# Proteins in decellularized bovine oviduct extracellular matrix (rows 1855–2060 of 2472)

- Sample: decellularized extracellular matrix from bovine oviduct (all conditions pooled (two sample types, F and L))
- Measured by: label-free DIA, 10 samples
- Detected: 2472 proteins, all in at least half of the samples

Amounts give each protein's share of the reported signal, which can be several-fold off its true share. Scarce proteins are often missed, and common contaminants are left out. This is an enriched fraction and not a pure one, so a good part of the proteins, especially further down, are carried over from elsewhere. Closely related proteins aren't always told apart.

1855. TIMP2, Metalloproteinase inhibitor 2 | 14 ppm, detected in 7 of 10
1856. DEK, DEK protein | 14 ppm, detected in 6 of 10
1857. SPATA5, Spermatosis associated 5 | 14 ppm
1858. POC1A, POC1 centriolar protein homolog A | 14 ppm, detected in 6 of 10
1859. APOD, Apolipoprotein D | 14 ppm, detected in 8 of 10
1860. ELP1, Elongator complex protein 1 | 14 ppm, detected in 6 of 10
1861. LGALS3BP, Galectin-3-binding protein | 14 ppm, detected in 6 of 10
1862. PPM1L, Protein phosphatase 1L | 14 ppm, detected in 8 of 10
1863. RPL17, Large ribosomal subunit protein uL22 | 14 ppm, detected in 5 of 10
1864. PRPF4, U4/U6 small nuclear ribonucleoprotein Prp4 | 14 ppm, detected in 7 of 10
1865. IPO5, Importin 5 | 14 ppm, detected in 6 of 10
1866. CRYZL1, Quinone oxidoreductase-like protein 1 | 14 ppm, detected in 5 of 10
1867. PTER, N-acetyltaurine hydrolase | 14 ppm, detected in 7 of 10
1868. DVL3, Dishevelled segment polarity protein 3 | 14 ppm, detected in 5 of 10
1869. TMEM263, Transmembrane protein 263 | 14 ppm, detected in 8 of 10
1870. GORASP2, Golgi reassembly stacking protein 2 | 14 ppm
1871. CD248, CD248 molecule | 14 ppm, detected in 9 of 10
1872. USF2, Upstream transcription factor 2, c-fos interacting | 14 ppm, detected in 6 of 10
1873. CFAP73, Cilia and flagella associated protein 73 | 14 ppm, detected in 8 of 10
1874. ACIN1, Apoptotic chromatin condensation inducer 1 | 14 ppm, detected in 6 of 10
1875. ARGLU1, Arginine and glutamate-rich protein 1 | 14 ppm, detected in 6 of 10
1876. F9, Coagulation factor IX | 14 ppm, detected in 8 of 10
1877. RPL18A, Large ribosomal subunit protein eL20 | 14 ppm, detected in 7 of 10
1878. AP2A2, AP-2 complex subunit alpha-2 | 14 ppm, detected in 6 of 10
1879. BASP1, Brain acid soluble protein 1 | 14 ppm, detected in 5 of 10
1880. ATP5MG, ATP synthase F(0) complex subunit g, mitochondrial | 14 ppm, detected in 7 of 10
1881. P4HA2, Procollagen-proline 4-dioxygenase | 14 ppm, detected in 9 of 10
1882. GPS1, G protein pathway suppressor 1 | 14 ppm, detected in 7 of 10
1883. ELP5, Elongator complex protein 5 | 14 ppm, detected in 5 of 10
1884. OAT, Ornithine aminotransferase, mitochondrial | 14 ppm, detected in 7 of 10
1885. SYNPO, Synaptopodin | 14 ppm, detected in 6 of 10
1886. CDC42BPB, Non-specific serine/threonine protein kinase | 14 ppm
1887. FAM83H, Family with sequence similarity 83 member H | 14 ppm, detected in 8 of 10
1888. EXOSC6, EXOSC6 protein | 14 ppm, detected in 5 of 10
1889. SNX33, Sorting nexin | 14 ppm
1890. SEC24A, Protein transport protein Sec24A | 14 ppm, detected in 7 of 10
1891. AK8, Nucleoside-diphosphate kinase | 14 ppm, detected in 7 of 10
1892. YBX1, Y-box-binding protein 1 | 13 ppm, detected in 5 of 10
1893. RHEB, GTP-binding protein Rheb | 13 ppm, detected in 7 of 10
1894. VAT1L, Vesicle amine transport 1 like | 13 ppm, detected in 8 of 10
1895. COMMD8, COMM domain containing 8 | 13 ppm, detected in 6 of 10
1896. TJP2, Tight junction protein 2 | 13 ppm, detected in 9 of 10
1897. KCTD15, BTB/POZ domain-containing protein KCTD15 | 13 ppm, detected in 7 of 10
1898. Ociad1, OCIA domain-containing protein 1 | 13 ppm, detected in 5 of 10
1899. TAPBP, TAP binding protein | 13 ppm, detected in 5 of 10
1900. ADH5, Alcohol dehydrogenase class-3 | 13 ppm, detected in 6 of 10
1901. AASS, Alpha-aminoadipic semialdehyde synthase, mitochondrial | 13 ppm, detected in 5 of 10
1902. PDIA5, Protein disulfide-isomerase A5 | 13 ppm, detected in 5 of 10
1903. GATD1, Glutamine amidotransferase-like class 1 domain-containing protein 1 | 13 ppm, detected in 7 of 10
1904. PTGR2, Prostaglandin reductase 2 | 13 ppm, detected in 7 of 10
1905. NIPSNAP3A, Nipsnap homolog 3A | 13 ppm, detected in 5 of 10
1906. RAB6A, RAB6A, member RAS onco family | 13 ppm, detected in 7 of 10
1907. ABLIM1, ABLIM1 protein | 13 ppm, detected in 5 of 10
1908. VPS37C, VPS37C subunit of ESCRT-I | 13 ppm, detected in 8 of 10
1909. PCCA, Propanoyl-CoA:carbon dioxide ligase subunit alpha | 13 ppm, detected in 7 of 10
1910. RPL36, Large ribosomal subunit protein eL36 | 13 ppm, detected in 5 of 10
1911. CCDC170, Coiled-coil domain containing 170 | 13 ppm, detected in 7 of 10
1912. TRIM56, E3 ubiquitin-protein ligase TRIM56 | 13 ppm, detected in 6 of 10
1913. NME3, Nucleoside diphosphate kinase | 13 ppm, detected in 7 of 10
1914. TPD52L1, TPD52 like 1 | 13 ppm, detected in 7 of 10
1915. DNAJC3, DnaJ homolog subfamily C member 3 | 13 ppm, detected in 7 of 10
1916. SPR, Sepiapterin reductase | 13 ppm, detected in 7 of 10
1917. WDR48, WD repeat-containing protein 48 | 13 ppm, detected in 7 of 10
1918. EIPR1, EARP and GARP complex-interacting protein 1 | 13 ppm, detected in 7 of 10
1919. PDP1, [Pyruvate dehydrogenase [acetyl-transferring]]-phosphatase 1, mitochondrial | 13 ppm, detected in 9 of 10
1920. ISOC1, Isochorismatase domain-containing protein 1 | 13 ppm, detected in 7 of 10
1921. IGFALS, Insulin-like growth factor binding protein, acid labile subunit | 13 ppm, detected in 7 of 10
1922. FUS, RNA-binding protein FUS | 13 ppm, detected in 7 of 10
1923. RPS19, Small ribosomal subunit protein eS19 | 13 ppm, detected in 6 of 10
1924. SBDS, Ribosome maturation protein SBDS | 13 ppm, detected in 9 of 10
1925. RPL5, Large ribosomal subunit protein uL18 | 13 ppm, detected in 6 of 10
1926. FAM98C, Family with sequence similarity 98 member C | 13 ppm, detected in 7 of 10
1927. SRSF4, SFRS4 protein | 13 ppm, detected in 9 of 10
1928. FIP1L1, FIP1-like 1 protein | 13 ppm, detected in 6 of 10
1929. MMP14, Matrix metalloproteinase-14 | 13 ppm, detected in 8 of 10
1930. XRN2, 5'-3' exoribonuclease | 13 ppm, detected in 8 of 10
1931. GART, Trifunctional purine biosynthetic protein adenosine-3 | 13 ppm, detected in 7 of 10
1932. CPXM1, CPXM1 protein | 13 ppm, detected in 9 of 10
1933. A0A6B9SBP7, Ig heavy chain variable region | 13 ppm, detected in 5 of 10
1934. C8A, Complement C8 alpha chain | 13 ppm, detected in 6 of 10
1935. TCOF1, Treacle ribosome biosis factor 1 | 13 ppm, detected in 6 of 10
1936. RAB5B, RAB5B, member RAS onco family | 13 ppm, detected in 9 of 10
1937. GOLGA3, Golgin A3 | 12 ppm, detected in 7 of 10
1938. CUX1, Homeobox protein cut-like | 12 ppm, detected in 6 of 10
1939. PDPR, Pyruvate dehydrogenase phosphatase regulatory subunit, mitochondrial | 12 ppm, detected in 5 of 10
1940. FNBP1, Formin binding protein 1 | 12 ppm, detected in 8 of 10
1941. FAM81B, Protein FAM81B | 12 ppm, detected in 9 of 10
1942. RPL26, Large ribosomal subunit protein uL24 | 12 ppm, detected in 6 of 10
1943. PLCD1, 1-phosphatidylinositol 4,5-bisphosphate phosphodiesterase delta-1 | 12 ppm, detected in 7 of 10
1944. CDH1, Cadherin-1 | 12 ppm, detected in 9 of 10
1945. MAN2B1, Lysosomal alpha-mannosidase | 12 ppm, detected in 6 of 10
1946. UAP1L1, UDP-N-acetylglucosamine pyrophosphorylase 1 like 1 | 12 ppm, detected in 8 of 10
1947. METAP1, Methionine aminopeptidase 1 | 12 ppm, detected in 5 of 10
1948. WFS1, Wolframin ER transmembrane glycoprotein | 12 ppm, detected in 6 of 10
1949. IGF2, Insulin-like growth factor 2 | 12 ppm, detected in 8 of 10
1950. AP3D1, AP-3 complex subunit delta-1 | 12 ppm, detected in 8 of 10
1951. IFI16, Uncharacterized protein | 12 ppm, detected in 7 of 10
1952. FCHO2, FCH and mu domain containing endocytic adaptor 2 | 12 ppm, detected in 9 of 10
1953. VPS16, Vacuolar protein sorting-associated protein 16 homolog | 12 ppm, detected in 8 of 10
1954. XRCC5, X-ray repair cross complementing 5 | 12 ppm, detected in 7 of 10
1955. AKAP9, A-kinase anchoring protein 9 | 12 ppm, detected in 5 of 10
1956. SNAP23, Synaptosomal-associated protein | 12 ppm, detected in 5 of 10
1957. RPL32, Large ribosomal subunit protein eL32 | 12 ppm, detected in 6 of 10
1958. CATHL4, Cathelicidin-4 | 12 ppm, detected in 7 of 10
1959. GNAQ, G protein subunit alpha q | 12 ppm, detected in 5 of 10
1960. UCHL3, Ubiquitin carboxyl-terminal hydrolase isozyme L3 | 12 ppm, detected in 6 of 10
1961. PDHX, Pyruvate dehydrogenase protein X component | 12 ppm, detected in 5 of 10
1962. PLPBP, Pyridoxal phosphate homeostasis protein | 12 ppm, detected in 7 of 10
1963. POR, NADPH--cytochrome P450 reductase | 12 ppm, detected in 7 of 10
1964. LOC780876, Hypothetical LOC780876 | 12 ppm, detected in 7 of 10
1965. WRNIP1, WRN helicase interacting protein 1 | 12 ppm, detected in 8 of 10
1966. STK3, Non-specific serine/threonine protein kinase | 12 ppm, detected in 6 of 10
1967. ERI3, ERI1 exoribonuclease 3 | 12 ppm, detected in 5 of 10
1968. SLC25A12, Solute carrier family 25 member 12 | 12 ppm, detected in 7 of 10
1969. ZNF326, DBIRD complex subunit ZNF326 | 12 ppm, detected in 7 of 10
1970. NDUFA2, NADH dehydrogenase [ubiquinone] 1 alpha subcomplex subunit 2 | 12 ppm, detected in 6 of 10
1971. NFS1, Cysteine desulfurase, mitochondrial | 12 ppm, detected in 7 of 10
1972. TSKU, TSKU protein | 12 ppm, detected in 7 of 10
1973. PALM, Paralemmin | 12 ppm, detected in 6 of 10
1974. TOMM70, Translocase of outer mitochondrial membrane 70 | 12 ppm, detected in 8 of 10
1975. PTBP3, Polypyrimidine tract binding protein 3 | 12 ppm, detected in 9 of 10
1976. FNTB, Protein farnesyltransferase subunit beta | 12 ppm, detected in 6 of 10
1977. CAPG, Macrophage-capping protein | 12 ppm, detected in 7 of 10
1978. ABCF3, ABCF3 protein | 11 ppm, detected in 8 of 10
1979. NFYB, Nuclear transcription factor Y subunit beta | 11 ppm
1980. PPA2, Inorganic diphosphatase | 11 ppm, detected in 6 of 10
1981. CTSH, Pro-cathepsin H | 11 ppm, detected in 5 of 10
1982. PCYT2, Ethanolamine-phosphate cytidylyltransferase | 11 ppm, detected in 7 of 10
1983. DYNC2H1, Cytoplasmic dynein 2 heavy chain 1 | 11 ppm, detected in 6 of 10
1984. NRAS, NRAS protein | 11 ppm, detected in 6 of 10
1985. MATN4, Matrilin 4 | 11 ppm, detected in 8 of 10
1986. CDH11, Cadherin 11 | 11 ppm, detected in 7 of 10
1987. RPS10, Small ribosomal subunit protein eS10 | 11 ppm
1988. RBBP5, RB binding protein 5, histone lysine methyltransferase complex subunit | 11 ppm, detected in 7 of 10
1989. VWA5A, von Willebrand factor A domain containing 5A | 11 ppm, detected in 6 of 10
1990. PWP1, Periodic tryptophan protein 1 homolog | 11 ppm, detected in 6 of 10
1991. IGFBP3, Insulin-like growth factor-binding protein 3 | 11 ppm, detected in 7 of 10
1992. PYCR2, Pyrroline-5-carboxylate reductase 2 | 11 ppm, detected in 8 of 10
1993. NUP155, Nucleoporin 155 | 11 ppm, detected in 5 of 10
1994. ADIH, Adiponectin H | 11 ppm, detected in 9 of 10
1995. DDX42, RNA helicase | 11 ppm, detected in 7 of 10
1996. YARS1, Tyrosine--tRNA ligase, cytoplasmic | 11 ppm, detected in 6 of 10
1997. PIN1, Peptidyl-prolyl cis-trans isomerase NIMA-interacting 1 | 11 ppm, detected in 6 of 10
1998. PPM1F, Protein phosphatase, Mg2+/Mn2+ dependent 1F | 11 ppm, detected in 8 of 10
1999. COPZ1, Coatomer subunit zeta-1 | 11 ppm, detected in 6 of 10
2000. SPON2, Spondin 2 | 11 ppm, detected in 7 of 10
2001. MRE11, Double-strand break repair protein | 11 ppm, detected in 6 of 10
2002. CNRIP1, CB1 cannabinoid receptor-interacting protein 1 | 11 ppm, detected in 6 of 10
2003. CCDC124, Coiled-coil domain-containing protein 124 | 11 ppm, detected in 7 of 10
2004. NPEPL1, Aminopeptidase-like 1 | 11 ppm, detected in 7 of 10
2005. PGM2, PGM2 protein | 11 ppm, detected in 7 of 10
2006. EML2, EMAP like 2 | 11 ppm, detected in 5 of 10
2007. NIBAN1, Niban apoptosis regulator 1 | 11 ppm
2008. TUBB4A, Tubulin beta-4A chain | 11 ppm, detected in 7 of 10
2009. H2AZ1/H2AZ2, Histone H2A.Z | 11 ppm, detected in 6 of 10
2010. GLRX5, GLRX5 protein | 11 ppm, detected in 5 of 10
2011. MMP3, Matrix metallopeptidase 3 | 11 ppm, detected in 6 of 10
2012. COQ6, Ubiquinone biosynthesis monooxygenase COQ6, mitochondrial | 11 ppm, detected in 7 of 10
2013. CNOT2, CCR4-NOT transcription complex subunit 2 | 11 ppm, detected in 6 of 10
2014. A0A3Q1MQK1, Uncharacterized protein | 11 ppm, detected in 6 of 10
2015. ALDH7A1, Alpha-aminoadipic semialdehyde dehydrogenase | 11 ppm, detected in 5 of 10
2016. POLD2, DNA polymerase delta subunit 2 | 11 ppm, detected in 7 of 10
2017. RARS1, Arginine--tRNA ligase, cytoplasmic | 11 ppm, detected in 6 of 10
2018. WFDC2, WAP four-disulfide core domain 2 | 11 ppm, detected in 5 of 10
2019. DDX46, RNA helicase | 11 ppm
2020. BoLA-N, MHC class I antigen | 11 ppm, detected in 5 of 10
2021. RPL28, Large ribosomal subunit protein eL28 | 11 ppm, detected in 9 of 10
2022. ME2, Malic enzyme | 11 ppm, detected in 8 of 10
2023. NUP93, Nuclear pore complex protein Nup93 | 11 ppm, detected in 8 of 10
2024. TRADD, Tumor necrosis factor receptor type 1-associated DEATH domain protein | 11 ppm, detected in 6 of 10
2025. FMR1, Synaptic functional regulator FMR1 | 11 ppm, detected in 6 of 10
2026. ISG15, Ubiquitin-like protein ISG15 | 11 ppm, detected in 5 of 10
2027. USP11, Ubiquitin carboxyl-terminal hydrolase | 11 ppm, detected in 7 of 10
2028. GPX7, Glutathione peroxidase 7 | 11 ppm, detected in 6 of 10
2029. LRBA, LPS responsive beige-like anchor protein | 11 ppm, detected in 8 of 10
2030. RAI14, Retinoic acid induced 14 | 11 ppm, detected in 6 of 10
2031. PHF2, PHD finger protein 2 | 10 ppm, detected in 8 of 10
2032. GNE, Glucosamine (UDP-N-acetyl)-2-epimerase/N-acetylmannosamine kinase | 10 ppm, detected in 7 of 10
2033. ATG3, Ubiquitin-like-conjugating enzyme ATG3 | 10 ppm, detected in 5 of 10
2034. CCDC50, Coiled-coil domain containing 50 | 10 ppm, detected in 8 of 10
2035. C1QTNF5, C1QTNF5 protein | 10 ppm, detected in 7 of 10
2036. WDR26, WD repeat domain 26 | 10 ppm, detected in 8 of 10
2037. FBP1, Fructose-1,6-bisphosphatase 1 | 10 ppm, detected in 5 of 10
2038. PLEKHA5, Pleckstrin homology domain containing A5 | 10 ppm, detected in 7 of 10
2039. NOP58, NOP58 ribonucleoprotein | 10 ppm, detected in 7 of 10
2040. ROCK2, Rho-associated protein kinase 2 | 10 ppm, detected in 8 of 10
2041. ACOT7, Acyl-CoA thioesterase 7 | 10 ppm, detected in 5 of 10
2042. POLDIP2, DNA polymerase delta interacting protein 2 | 10 ppm, detected in 6 of 10
2043. QSOX1, Sulfhydryl oxidase | 10 ppm, detected in 5 of 10
2044. CARM1, Coactivator-associated arginine methyltransferase 1 | 10 ppm, detected in 9 of 10
2045. SAFB2, Scaffold attachment factor B2 | 10 ppm, detected in 7 of 10
2046. PGAM5, PGAM family member 5, mitochondrial serine/threonine protein phosphatase | 10 ppm, detected in 7 of 10
2047. SEPTIN3, Neuronal-specific septin-3 | 10 ppm, detected in 6 of 10
2048. CNTROB, Centrobin, centriole duplication and spindle assembly protein | 10 ppm, detected in 7 of 10
2049. PRPF8, PRPF8 protein | 10 ppm, detected in 7 of 10
2050. VTA1, Vacuolar protein sorting-associated protein VTA1 homolog | 10 ppm, detected in 5 of 10
2051. GALK2, Galactokinase 2 | 10 ppm, detected in 5 of 10
2052. MRPS22, Small ribosomal subunit protein mS22 | 10 ppm, detected in 7 of 10
2053. OFD1, OFD1 centriole and centriolar satellite protein | 10 ppm, detected in 7 of 10
2054. NAGK, N-acetyl-D-glucosamine kinase | 10 ppm, detected in 8 of 10
2055. TCERG1, Transcription elongation regulator 1 | 10 ppm, detected in 9 of 10
2056. MAP1LC3A, Microtubule-associated protein 1 light chain 3 alpha | 10 ppm, detected in 5 of 10
2057. WTIP, WT1 interacting protein | 10 ppm, detected in 6 of 10
2058. NOP10, Nucleolar protein 10 | 10 ppm, detected in 7 of 10
2059. PSMD10, Proteasome 26S subunit, non-ATPase 10 | 10 ppm, detected in 5 of 10
2060. TOM1L2, Target of myb1 like 2 membrane trafficking protein | 10 ppm, detected in 7 of 10